Proteins of the Atlantic salmon optic tectum at 14 °C [1-449 of 9436]

The optic tectum was dissected from post-smolt Atlantic salmon (about 450 g) in the control group of a ten-week warming trial, held in seawater at 15 °C and then 14 °C. The tectum is the large dorsal midbrain structure of fish. It receives input from the retina and processes visual information.

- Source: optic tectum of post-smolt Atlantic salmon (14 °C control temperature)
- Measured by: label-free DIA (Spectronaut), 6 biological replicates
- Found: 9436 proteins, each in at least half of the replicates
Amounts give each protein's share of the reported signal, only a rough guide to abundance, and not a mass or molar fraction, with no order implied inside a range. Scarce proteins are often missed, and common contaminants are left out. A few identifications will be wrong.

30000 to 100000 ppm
- LOC100380681 (Tubulin alpha chain)
- LOC106601614 (Tubulin beta chain)

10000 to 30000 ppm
- B3GLT (Beta-1,3-glucosyltransferase)
- G3P (Glyceraldehyde-3-phosphate dehydrogenase)
- KCRB (creatine kinase)
- LOC106564005 (Actin, cytoplasmic 1-like)
- LOC106574724 (Sodium/potassium-transporting ATPase subunit alpha)
- LOC106586921 (Tubulin alpha chain)

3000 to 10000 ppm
- ADT2 (ADP/ATP translocase)
- ALDOA (Fructose-bisphosphate aldolase)
- atp5a1 (ATP synthase subunit alpha)
- COF2 (Cofilin-2)
- dpyl3 (Dihydropyrimidinase-related protein 3 isoform X1)
- ENOA (phosphopyruvate hydratase)
- EPD1 (Ependymin-1)
- FABP4 (Fatty acid-binding protein, adipocyte)
- FABP7 (Fatty acid-binding protein, brain)
- H2AX (Histone H2A)
- ina (Alpha-internexin)
- KCRT (creatine kinase)
- LDHB (L-lactate dehydrogenase)
- LOC100196679 (ATP synthase subunit beta)
- LOC106563220 (Dihydropyrimidinase-related protein 2 isoform X1)
- LOC106564629 (Glial fibrillary acidic protein-like)
- LOC106569359 (Histone H2B)
- LOC106575536 (Tubulin alpha chain)
- LOC106580690 (Dehydrogenase/reductase SDR family member 12-like isoform X1)
- LOC106580784 (14-3-3 protein epsilon-like isoform X1)
- LOC106583880 (Vesicle-fusing ATPase)
- LOC106584177 (Glutamine synthetase)
- LOC106585106 (Low molecular weight neuronal intermediate filament-like)
- LOC106585868 (Malate dehydrogenase)
- LOC106587214 (Pyruvate kinase)
- LOC106590085 (Tubulin beta chain)
- LOC106598524 (Neurofilament medium polypeptide-like)
- LOC106599713 (Tubulin beta chain)
- LOC106600082 (Histone H4)
- LOC106600414 (dynamin GTPase)
- LOC106600490 (Myelin protein P0-like isoform X1)
- LOC106605072 (Myelin basic protein)
- LOC106605102 (Sodium/potassium-transporting ATPase subunit alpha)
- LOC106605407 (Tubulin beta chain)
- LOC106606192 (Actin, non-muscle 6.2)
- MDHM (Malate dehydrogenase)
- myp0 (Myelin P0 protein isoform X1)
- ppia1 (Peptidyl-prolyl cis-trans isomerase)
- S100B (Calcium binding protein beta)
- TBB1 (Tubulin beta chain)
- TBB5 (Tubulin beta chain)
- VDAC2 (Voltage-dependent anion-selective channel protein 2)

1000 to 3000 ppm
- alb2 (Albumin 2)
- aldoc (Fructose-bisphosphate aldolase)
- ANX13 (Annexin)
- ap180 (Clathrin coat assembly protein AP180 isoform X1)
- AT1B4 (Sodium/potassium-transporting ATPase subunit beta)
- AT233 (Sodium/potassium-transporting ATPase subunit beta)
- atp5c1 (ATP synthase subunit gamma)
- ATP5E (ATP synthase subunit epsilon, mitochondrial)
- atp5f1 (ATP synthase subunit b)
- ATP5H (ATP synthase subunit d, mitochondrial)
- COII (Cytochrome c oxidase subunit 2)
- COX41 (Cytochrome c oxidase subunit 4)
- ef1a (Elongation factor 1-alpha)
- epd2 (Ependymin-2)
- fabp3 (Fatty acid-binding protein, heart)
- GBB1 (Guanine nucleotide-binding protein G(I)/G(S)/G(T) subunit beta-1 isoform X1)
- GLNA (Glutamine synthetase)
- h3f3a (Histone H3)
- hs90b (Heat shock protein HSP 90-beta isoform X1)
- idh3a (Isocitrate dehydrogenase)
- kad (Adenylate kinase isoenzyme 1)
- LOC100194623 (Fructose-bisphosphate aldolase)
- LOC100194640 (Isocitrate dehydrogenase)
- LOC100194659 (Ubiquitin-60S ribosomal protein L40)
- LOC100194724 (ATP synthase subunit O, mitochondrial)
- LOC106561670 (L-lactate dehydrogenase)
- LOC106562702 (Voltage-dependent anion-selective channel protein 2-like isoform X1)
- LOC106563129 (Syntaxin-binding protein 1-like isoform X1)
- LOC106563481 (Peroxiredoxin-5)
- LOC106564313 (Phosphoglycerate mutase)
- LOC106564857 (Malate dehydrogenase)
- LOC106565438 (Tubulin alpha chain)
- LOC106566383 (phosphopyruvate hydratase)
- LOC106566654 (14-3-3 protein beta/alpha-2)
- LOC106567513 (Dihydropyrimidinase-related protein 3-like isoform X1)
- LOC106567875 (Sodium/potassium-transporting ATPase subunit beta)
- LOC106569199 (Glutamine synthetase)
- LOC106572524 (Citrate synthase)
- LOC106572604 (Tubulin alpha chain)
- LOC106572620 (Rab GDP dissociation inhibitor)
- LOC106573351 (Amino acid transporter)
- LOC106577387 (Malate dehydrogenase)
- LOC106577998 (Protein NDRG2)
- LOC106580499 (Low molecular weight neuronal intermediate filament-like)
- LOC106580568 (ATP synthase subunit alpha)
- LOC106581108 (Clathrin heavy chain)
- LOC106582505 (Tubulin alpha chain)
- LOC106582524 (Tubulin alpha chain)
- LOC106582657 (14-3-3 protein beta/alpha-1)
- LOC106583351 (Triosephosphate isomerase)
- LOC106584897 (calcium/calmodulin-dependent protein kinase)
- LOC106585556 (Dihydropyrimidinase-related protein 2-like)
- LOC106589533 (Aconitate hydratase, mitochondrial)
- LOC106595370 (Fascin)
- LOC106601018 (Heat shock 70 kDa protein-like)
- LOC106601239 (Aconitate hydratase, mitochondrial)
- LOC106603383 (Myelin proteolipid protein isoform X2)
- LOC106606208 (Ras-related C3 botulinum toxin substrate 1-like)
- LOC106607262 (Synaptic vesicle membrane protein VAT-1 homolog)
- LOC106607300 (V-type proton ATPase subunit a)
- LOC106608154 (Ras-related protein Rab-15-like)
- LOC106608170 (Actin, alpha cardiac muscle 1-like)
- LOC106609353 (Rab GDP dissociation inhibitor)
- LOC106613013 (Heat shock cognate 70 kDa protein-like isoform X2)
- LOC106613051 (Tubulin beta chain)
- NDKA (Nucleoside diphosphate kinase)
- PPIA (Peptidyl-prolyl cis-trans isomerase)
- STX1B (Syntaxin-1B)
- tbb2c (Tubulin beta chain)
- TPIS (Triosephosphate isomerase)
- tuba8l2 (Tubulin alpha chain)
- UCHL1 (Ubiquitin carboxyl-terminal hydrolase)
- VATA (H(+)-transporting two-sector ATPase)
- VDAC1 (Voltage-dependent anion-selective channel protein 1)
- vdac3 (Voltage-dependent anion channel 3 isoform X1)

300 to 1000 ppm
- 1433B (14-3-3 protein theta)
- AATC (Aspartate aminotransferase)
- acat1 (Acetyl-CoA acetyltransferase, mitochondrial)
- actc1 (Actin, alpha cardiac muscle 1)
- ACTN1 (Alpha-actinin-1)
- ahcy (Adenosylhomocysteinase)
- amph (Amphiphysin isoform X1)
- ARF1 (ADP-ribosylation factor)
- arpc1a (Actin-related protein 2/3 complex subunit)
- atp1b3 (Sodium/potassium-transporting ATPase subunit beta)
- atp5l (ATP synthase subunit)
- atp6v0a1 (V-type proton ATPase subunit a)
- ATPK (ATP synthase subunit f, mitochondrial)
- bin1 (Myc box-dependent-interacting protein 1 isoform X1)
- CALM (Calmodulin)
- cap1 (Adenylyl cyclase-associated protein 1 isoform X1)
- ckm2 (creatine kinase)
- cotl1 (Coactosin-like protein)
- CX6A1 (Cytochrome c oxidase subunit)
- CYC (Cytochrome c)
- ddx39b (RNA helicase)
- DHSA (Succinate dehydrogenase [ubiquinone] flavoprotein subunit, mitochondrial)
- dlat (Acetyltransferase component of pyruvate dehydrogenase complex)
- dnm1 (dynamin GTPase)
- dpyl5 (Dihydropyrimidinase-related protein 5 isoform X1)
- DYL1 (Dynein light chain)
- ECHB (Trifunctional enzyme subunit beta, mitochondrial)
- EF2 (Elongation factor 2)
- ETFA (Electron transfer flavoprotein subunit alpha)
- f10a1 (Hsc70-interacting protein isoform X1)
- G6PI (Glucose-6-phosphate isomerase)
- GABT (4-aminobutyrate aminotransferase, mitochondrial)
- gad2 (Glutamate decarboxylase 2)
- gdh2 (Glutamate dehydrogenase)
- GMFB (Glia maturation factor)
- gnao1 (Guanine nucleotide-binding protein G(O) subunit alpha isoform X1)
- gnb2l1 (Guanine nucleotide binding protein (G protein) beta polypeptide 2-like 1)
- gpm6a (Neuronal membrane glycoprotein M6-a)
- GRP75 (Stress-70 protein, mitochondrial)
- GSTA (Glutathione S-transferase A)
- GSTP1 (Glutathione S-transferase)
- H2AW (Core histone macro-H2A)
- hsp90 (Heat shock protein 90-beta 1)
- hspa8 (Heat shock cognate 70 kDa protein)
- IDHP (Isocitrate dehydrogenase)
- K2C8 (Keratin, type II cytoskeletal 8)
- K6PP (ATP-dependent 6-phosphofructokinase)
- KCRU (creatine kinase)
- LOC100136353 (Nucleoside diphosphate kinase)
- LOC100136430 (60 kDa heat shock protein, mitochondrial)
- LOC100380661 (Synaptophysin)
- LOC100380691 (Guanine nucleotide-binding protein G(I)/G(S)/G(T) subunit beta-2)
- LOC100380717 (Heat shock 70 kDa protein 4 isoform X1)
- LOC100380745 (AP complex subunit beta)
- LOC100380855 (Nicotinamide phosphoribosyltransferase)
- LOC106560389 (Desmocollin-2-like isoform X1)
- LOC106561706 (Endoplasmin-like)
- LOC106562260 (Calretinin)
- LOC106562832 (Spectrin alpha chain, non-erythrocytic 1-like isoform X1)
- LOC106562908 (calcium/calmodulin-dependent protein kinase)
- LOC106563054 (Vacuolar proton pump subunit B)
- LOC106563390 (Vesicle-associated membrane protein 2-like)
- LOC106563593 (H(+)-transporting two-sector ATPase)
- LOC106564541 (Neuronal-specific septin-3-like)
- LOC106565032 (Copine-3-like isoform X1)
- LOC106565103 (Calcium-transporting ATPase)
- LOC106565197 (Isocitrate dehydrogenase)
- LOC106565226 (Keratin, type II cytoskeletal 8-like)
- LOC106565238 (Dihydropyrimidinase-related protein 2-like)
- LOC106565329 (Calcium-dependent secretion activator 1-like isoform X1)
- LOC106565373 (non-specific serine/threonine protein kinase)
- LOC106565806 (Cytochrome b-c1 complex subunit 1, mitochondrial-like)
- LOC106565818 (Ras-related protein Rab-7a)
- LOC106566022 (Synaptotagmin)
- LOC106566140 (Neurofilament medium polypeptide-like)
- LOC106566274 (Synapsin-2-like)
- LOC106566662 (Sarcolemmal membrane-associated protein-like isoform X1)
- LOC106566973 (Keratin, type II cytoskeletal 8-like)
- LOC106567023 (Isocitrate dehydrogenase)
- LOC106567206 (small monomeric GTPase)
- LOC106567272 (Syntaxin-binding protein 1 isoform X1)
- LOC106567284 (Synaptotagmin)
- LOC106567502 (Septin)
- LOC106567641 (Heat shock cognate 70 kDa protein-like)
- LOC106567728 (Neural cell adhesion molecule 1-like isoform X1)
- LOC106568273 (Voltage-dependent anion-selective channel protein 2-like isoform X1)
- LOC106568505 (Tubulin alpha chain)
- LOC106569430 (Transitional endoplasmic reticulum ATPase)
- LOC106569494 (Calcium-binding mitochondrial carrier protein Aralar1-like)
- LOC106569776 (Myelin basic protein)
- LOC106570083 (Heterogeneous nuclear ribonucleoprotein R-like isoform X2)
- LOC106571252 (14-3-3 protein zeta)
- LOC106571588 (Heat shock protein HSP 90-alpha 1-like)
- LOC106571703 (Protein Z-dependent protease inhibitor-like)
- LOC106571954 (Poly(RC)-binding protein 2 isoform X1)
- LOC106572042 (Transforming protein RhoA-like isoform X1)
- LOC106572481 (Ubiquitin-conjugating enzyme E2 variant 1 isoform X1)
- LOC106572585 (Heterogeneous nuclear ribonucleoprotein A1-like isoform X1)
- LOC106572602 (Tubulin alpha chain)
- LOC106572708 (Isocitrate dehydrogenase)
- LOC106572754 (serine--tRNA ligase)
- LOC106572983 (V-type proton ATPase subunit S1-like isoform X1)
- LOC106573070 (Phosphate carrier protein, mitochondrial)
- LOC106573080 (Dynamin-1-like protein isoform X1)
- LOC106573575 (Ras-related protein Rab-11B-like)
- LOC106573600 (Cold-inducible RNA-binding protein B-like isoform X1)
- LOC106573906 (Ras-related protein Rab-3)
- LOC106574227 (Uncharacterized protein C7orf57 homolog isoform X1)
- LOC106575572 (Sodium/potassium-transporting ATPase subunit alpha)
- LOC106575987 (Copine-8 isoform X1)
- LOC106576021 (Phosphate carrier protein, mitochondrial)
- LOC106576044 (Synapsin-3-like)
- LOC106576428 (Guanine nucleotide-binding protein G(I) subunit alpha-1-like)
- LOC106576545 (phosphopyruvate hydratase)
- LOC106577244 (Sidoreflexin)
- LOC106577544 (Serine/threonine-protein phosphatase)
- LOC106577599 (Rap1 GTPase-GDP dissociation stimulator 1-like isoform X1)
- LOC106577905 (ATP-dependent RNA helicase)
- LOC106579140 (V-type proton ATPase subunit C)
- LOC106579285 (Cytosolic non-specific dipeptidase-like)
- LOC106579702 (Uncharacterized protein isoform X2)
- LOC106579888 (Synapsin-1-like isoform X1)
- LOC106580202 (oxoglutarate dehydrogenase (succinyl-transferring))
- LOC106580290 (Neurofilament heavy polypeptide-like isoform X1)
- LOC106580348 (T-complex protein 1 subunit gamma)
- LOC106581699 (Actin-related protein 3-like)
- LOC106582071 (Ras-related protein Rab-5A-like)
- LOC106582685 (Copine-5-like isoform X1)
- LOC106583096 (F-actin-capping protein subunit beta)
- LOC106583101 (Succinate dehydrogenase [ubiquinone] iron-sulfur subunit, mitochondrial)
- LOC106583126 (F-box only protein 2-like)
- LOC106583193 (Guanine nucleotide-binding protein G(I) subunit alpha-2-like)
- LOC106583348 (Citrate synthase)
- LOC106583606 (Keratin, type I cytoskeletal 18-like)
- LOC106583920 (AP-2 complex subunit alpha)
- LOC106584187 (Proteasome subunit alpha type)
- LOC106584548 (Dihydrolipoyl dehydrogenase)
- LOC106584644 (Microtubule-associated protein 1B-like isoform X1)
- LOC106585072 (Aminopeptidase W07G4.4)
- LOC106585993 (Protein RUFY3-like)
- LOC106586019 (CB1 cannabinoid receptor-interacting protein 1)
- LOC106586211 (D-3-phosphoglycerate dehydrogenase)
- LOC106586335 (Isocitrate dehydrogenase)
- LOC106586369 (60 kDa heat shock protein, mitochondrial)
- LOC106586883 (Hemopexin)
- LOC106586934 (Tubulin beta chain)
- LOC106587025 (oxoglutarate dehydrogenase (succinyl-transferring))
- LOC106587404 (Aspartate aminotransferase)
- LOC106587424 (Guanine nucleotide-binding protein G(O) subunit alpha-like)
- LOC106587500 (Coatomer subunit beta-like)
- LOC106587516 (hexokinase)
- LOC106587651 (Transaldolase)
- LOC106587691 (Aminopeptidase)
- LOC106587747 (Microtubule-associated protein 1A-like)
- LOC106588021 (V-type proton ATPase subunit)
- LOC106588233 (Myelin basic protein)
- LOC106588414 (Sodium/potassium-transporting ATPase subunit alpha)
- LOC106588477 (Adenylyl cyclase-associated protein)
- LOC106588656 (Alpha-internexin-like isoform X1)
- LOC106589387 (Actin, aortic smooth muscle)
- LOC106590208 (Carbonic anhydrase)
- LOC106590227 (Annexin)
- LOC106590467 (Pyruvate dehydrogenase E1 component subunit alpha)
- LOC106590745 (Mitochondrial glutamate carrier 1-like)
- LOC106591291 (Deoxynucleoside triphosphate triphosphohydrolase SAMHD1)
- LOC106591329 (Aspartate aminotransferase)
- LOC106593394 (Polyadenylate-binding protein)
- LOC106595636 (Methylthioribose-1-phosphate isomerase)
- LOC106596517 (NADH-ubiquinone oxidoreductase 75 kDa subunit, mitochondrial-like)
- LOC106596865 (3-hydroxyisobutyrate dehydrogenase)
- LOC106598511 (Reticulon)
- LOC106599584 (Ras-related protein Rab-2A)
- LOC106599679 (Beta-soluble NSF attachment protein-like isoform X1)
- LOC106599871 (ADP-ribosylation factor)
- LOC106600497 (ATP-sensitive inward rectifier potassium channel 10-like isoform X1)
- LOC106601015 (ATP-citrate synthase)
- LOC106601051 (Hemoglobin subunit beta-like)
- LOC106601521 (Glial fibrillary acidic protein-like)
- LOC106603043 (ADP/ATP translocase)
- LOC106603064 (Pyruvate dehydrogenase E1 component subunit alpha)
- LOC106603110 (Neuronal migration protein doublecortin-like isoform X1)
- LOC106603154 (peptidylprolyl isomerase)
- LOC106603157 (Pyruvate carboxylase)
- LOC106604437 (Sodium/potassium-transporting ATPase subunit beta)
- LOC106604734 (Ras-related protein Rab-6A-like isoform X3)
- LOC106605262 (Septin)
- LOC106605402 (Uncharacterized protein LOC106605402)
- LOC106606732 (Cytochrome b-c1 complex subunit 2, mitochondrial-like)
- LOC106608116 (Visinin-like protein 1)
- LOC106609344 (Aconitate hydratase, mitochondrial)
- LOC106609471 (V-type proton ATPase subunit E 1-like)
- LOC106610028 (Succinate--CoA ligase)
- LOC106610295 (Endophilin-A1-like isoform X1)
- LOC106611092 (Fumarate hydratase, mitochondrial)
- LOC106611459 (Alpha-1,4 glucan phosphorylase)
- LOC106611464 (Serine/arginine-rich splicing factor 5-like)
- LOC106612186 (Rho guanine nucleotide exchange factor 9)
- LOC106612287 (Neurofilament light polypeptide-like)
- LOC106612458 (Serine/threonine-protein phosphatase 2A 65 kDa regulatory subunit A beta isoform)
- LOC106612629 (Uncharacterized protein LOC106612629)
- LOC106612802 (14-3-3 protein gamma-2-like)
- LOC106613741 (Cold-inducible RNA-binding protein B-like isoform X2)
- M2OM (Mitochondrial 2-oxoglutarate/malate carrier protein)
- map1a (Microtubule-associated protein 1A isoform X1)
- NDUAA (NADH dehydrogenase [ubiquinone] 1 alpha subcomplex subunit 10, mitochondrial)
- NDUAC (NADH dehydrogenase [ubiquinone] 1 alpha subcomplex subunit 12)
- NDUB3 (NADH dehydrogenase [ubiquinone] 1 beta subcomplex subunit 3)
- NDUBA (NADH dehydrogenase [ubiquinone] 1 beta subcomplex subunit 10)
- NDUS3 (NADH dehydrogenase [ubiquinone] iron-sulfur protein 3, mitochondrial)
- NDUV1 (NADH dehydrogenase [ubiquinone] flavoprotein 1, mitochondrial)
- NSF (Vesicle-fusing ATPase)
- pdhb (Pyruvate dehydrogenase E1 component subunit beta)
- PDIA3 (Protein disulfide-isomerase)
- PGAM1 (Phosphoglycerate mutase)
- PGK (Phosphoglycerate kinase)
- pgk1 (Phosphoglycerate kinase)
- phb (Prohibitin)
- PHB2 (Prohibitin)
- PP2AB (Serine/threonine-protein phosphatase)
- pp2bc (Serine/threonine-protein phosphatase)
- PPAC (Low molecular weight phosphotyrosine protein phosphatase)
- PRDX1 (Peroxiredoxin-1)
- PYGM (Alpha-1,4 glucan phosphorylase)
- pygma (Alpha-1,4 glucan phosphorylase)
- rtn1 (Reticulon)
- rtn4 (Reticulon)
- SFRS3 (Serine/arginine-rich splicing factor 3-like)
- SH3L3 (SH3 domain-binding glutamic acid-rich-like protein 3)
- sncg (Gamma-synuclein)
- stip1 (Stress-induced-phosphoprotein 1 (Hsp70/Hsp90-organizing))
- STMN1 (Stathmin)
- stxb6 (Syntaxin-binding protein 6 isoform X1)
- sucla2 (Succinate--CoA ligase)
- SYF1 (Pre-mRNA-splicing factor SYF1)
- synj1 (phosphoinositide 5-phosphatase)
- syp (Synaptophysin isoform X1)
- tbb3 (Tubulin beta-3 chain isoform X1)
- TCPA (T-complex protein 1 subunit alpha)
- TCPB (T-complex protein 1 subunit beta)
- TCPQ (T-complex protein 1 subunit theta)
- TDX (Peroxiredoxin)
- tnr (Tenascin-R isoform X1)
- trap1 (Heat shock protein 75 kDa, mitochondrial)
- trf (Serotransferrin)
- UCRI (Cytochrome b-c1 complex subunit Rieske, mitochondrial)
- uqcrc2 (Cytochrome b-c1 complex subunit 2, mitochondrial)
- vat1 (Synaptic vesicle membrane protein VAT-1 homolog)
- VATB2 (Vacuolar proton pump subunit B)
- VATG1 (V-type proton ATPase subunit G)
- VATH (V-type proton ATPase subunit H)
- VIME (Vimentin)
- VISL1 (Visinin-like protein 1)

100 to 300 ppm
- 1433F (14-3-3 protein eta)
- 6PGD (6-phosphogluconate dehydrogenase, decarboxylating)
- AL7A1 (aldehyde dehydrogenase (NAD(+)))
- auh (Methylglutaconyl-CoA hydratase, mitochondrial)
- CAZA1 (F-actin-capping protein subunit alpha)
- cor1c (Coronin)
- crabp (Cellular retinoic acid-binding protein 1-like protein)
- dj-1 (protein deglycase)
- ENOG (phosphopyruvate hydratase)
- fkbp4 (peptidylprolyl isomerase)
- HNRPM (Heterogeneous nuclear ribonucleoprotein M)
- hsp10 (Heat shock protein 10 isoform X1)
- INO1A (inositol-3-phosphate synthase)
- LOC106560477 (phosphoglucomutase (alpha-D-glucose-1,6-bisphosphate-dependent))
- LOC106560589 (Histidine-rich glycoprotein-like)
- LOC106563059 (Beta-centractin-like)
- LOC106563967 (Acetyltransferase component of pyruvate dehydrogenase complex)
- LOC106565077 (Solute carrier family 12 member 5-like isoform X1)
- LOC106565997 (Guanine nucleotide-binding protein G(I)/G(S)/G(T) subunit beta-1-like)
- LOC106566064 (Guanine nucleotide-binding protein G(I) subunit alpha-2 isoform X1)
- LOC106566115 (Rho GTPase-activating protein 40-like)
- LOC106566841 (Calcium-transporting ATPase)
- LOC106567879 (Guanine nucleotide-binding protein G(I)/G(S)/G(T) subunit beta-2-like)
- LOC106568532 (asparagine--tRNA ligase)
- LOC106568761 (UMP-CMP kinase)
- LOC106569508 (Glutamate decarboxylase 1-like isoform X1)
- LOC106571666 (Gephyrin isoform X1)
- LOC106571745 (Beta-soluble NSF attachment protein isoform X1)
- LOC106571859 (Solute carrier family 12 member 5-like isoform X1)
- LOC106572957 (Transketolase-like)
- LOC106573751 (N-terminal EF-hand calcium-binding protein 2-like isoform X1)
- LOC106574196 (Vesicle-associated membrane protein 1-like)
- LOC106576317 (Synaptotagmin)
- LOC106577281 (Uncharacterized protein LOC106577281)
- LOC106577423 (Dihydropyrimidinase-related protein 4-like)
- LOC106578380 (Phosphatidylinositol 5-phosphate 4-kinase type-2 alpha isoform X1)
- LOC106579880 (Dihydropyrimidinase-related protein 2-like)
- LOC106580667 (Sodium/potassium-transporting ATPase subunit beta)
- LOC106581053 (Protein NipSnap homolog 2-like)
- LOC106581810 (Synaptic vesicle glycoprotein 2A-like isoform X1)
- LOC106582630 (Cytochrome c1, heme protein, mitochondrial-like)
- LOC106582734 (IgLON family member 5-like isoform X2)
- LOC106584129 (Uncharacterized protein LOC106584129 isoform X1)
- LOC106584406 (Guanine nucleotide-binding protein subunit alpha-11-like isoform X1)
- LOC106586223 (Calcium-binding mitochondrial carrier protein Aralar1-like isoform X1)
- LOC106586297 (Methyltransferase DDB_G0268948 isoform X1)
- LOC106587987 (Secernin-2-like)
- LOC106595881 (Tetraspanin)
- LOC106597416 (Heat shock 70 kDa protein 4L-like)
- LOC106598797 (Profilin)
- LOC106600872 (Microtubule-associated protein)
- LOC106603145 (Peroxiredoxin-5)
- LOC106606543 (Coagulation factor X-like)
- LOC106607199 (Multifunctional fusion protein)
- LOC106607249 (LIM and SH3 domain protein 1)
- LOC106610576 (Thioredoxin)
- LOC106611176 (Proteasome subunit alpha type-6)
- ncam1 (Neural cell adhesion molecule 1 isoform X1)
- OLA1 (Obg-like ATPase 1)
- pbp (Phosphatidylethanolamine binding protein)
- pdcd6ip (Programmed cell death 6-interacting protein isoform X1)
- PLST (Plasticin)
- PSA4 (Proteasome subunit alpha type)
- psat1 (Phosphoserine aminotransferase)
- ran (GTP-binding nuclear protein Ran)
- sfxn1 (Sidoreflexin)
- SN25A (Multifunctional fusion protein)
- SODM (Superoxide dismutase)
- sptan1 (Spectrin alpha chain, non-erythrocytic 1 isoform X1)
- UB2V1 (Ubiquitin-conjugating enzyme E2 variant 1)
- uba1 (Ubiquitin-like modifier-activating enzyme 1)
- WDR1 (WD repeat-containing protein 1)

Cytoskeletal, energy-metabolism and myelin proteins (P0, myelin basic protein) dominate. The glial markers GFAP-like protein and glutamine synthetase are also prominent.